lpxC (UDP-3-O-acyl-N-acetylglucosamine deacetylase) in Escherichia coli

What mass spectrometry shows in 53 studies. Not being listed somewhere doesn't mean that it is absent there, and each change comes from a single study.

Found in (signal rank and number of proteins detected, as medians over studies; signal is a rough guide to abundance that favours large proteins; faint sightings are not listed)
• cultured cells (Escherichia coli with Escherichia virus T7) — rank 830 of 2700 (1 study)
• cultured cells — rank 970 of 2000 (43 studies, middle half 860 to 1200)
• biofilm — rank 1000 of 2100 (2 studies)
• adhered cells — rank 720 of 1000 (1 study)
• cultured cells (Escherichia coli with Piromyces finnis) — rank 910 of 1600 (1 study)
• cultured cells (Escherichia coli with Escherichia phage hildybeyeler) — rank 1200 of 2400 (1 study)

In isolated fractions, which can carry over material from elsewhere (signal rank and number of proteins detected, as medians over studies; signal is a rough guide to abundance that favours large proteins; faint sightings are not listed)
• cultured cells, protein aggregates — rank 620 of 2400 (1 study)

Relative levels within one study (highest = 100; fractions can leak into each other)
• fractions of cultured cells: membrane vesicles 100, membrane vesicles, gradient fraction 8 99, membrane vesicles, gradient fraction 11 86, membrane vesicles, gradient fraction 10 80, down to membrane vesicles, gradient fraction 3 45

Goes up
• Escherichia coli BW25113 cultures carrying the pMW118 vector | ssrA deletion vs wild type, both with pMW118 vector | 1.6× (n=3)
• Escherichia coli W3110 Δrha cells carrying a rhamnose-inducible expression vector, grown in LB | periplasmic hGH production (Hbp signal peptide) vs empty vector | quantified only in Hbp-hGH (n=3)
• Escherichia coli W3110 Δrha cells carrying a rhamnose-inducible expression vector, grown in LB | periplasmic hGH production (PhoA signal peptide) vs empty vector | quantified only in PhoA-hGH (n=3)
• Escherichia coli clinical strain B36 cells | human serum vs RPMI medium, 2 h | 2.3× (n=6)
• Escherichia coli clinical strain MS14384 cells | human serum vs RPMI medium, 2 h | 1.7× (n=6)
• uropathogenic Escherichia coli CFT073 cells grown in MOPS glucose minimal medium | aerobic vs anaerobic growth, wild type | 2.2× (n=3)
• Escherichia coli K-12 MG1655 cells grown in MOPS glucose minimal medium | aerobic vs anaerobic growth, wild type | 1.8× (n=3)
• Escherichia coli K-12 cells growing in LB | 90 min outgrowth vs stationary phase (0 min) | 2.5× (n=2)
• Escherichia coli BW25113 cells grown in Mueller Hinton broth, exponential phase | tolC ybjP double deletion vs wild type, exponential phase | 1.5× (n=3)

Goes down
• Escherichia coli K-12 MG1655 cells | L31 deletion vs wild type | 3.5× (n=3)
• Escherichia coli K-12 MG1655 cells grown in MOPS glucose minimal medium | fur ryhB double deletion vs wild type, anaerobic growth | 1.8× (n=3)
• Escherichia coli K-12 DH5α cells grown in M9LB medium | early stationary phase vs exponential phase | 1.6× (n=3)
• Escherichia coli K-12 MG1655 cells grown in Gutnick minimal medium and nitrogen-starved for 24 h | hfq deletion vs wild type | 1.4× (n=3)
• Escherichia coli K-12 MG1655 cultures | 5x rnpA49 amplification vs rnpA49 parent, both at 40 C | 1.5× (n=2)

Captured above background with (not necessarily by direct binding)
• probe-labelled proteins enriched from live Escherichia coli K12 ΔpdxJ cells | PL6 probe enrichment vs DMSO | 2.9× (n=3)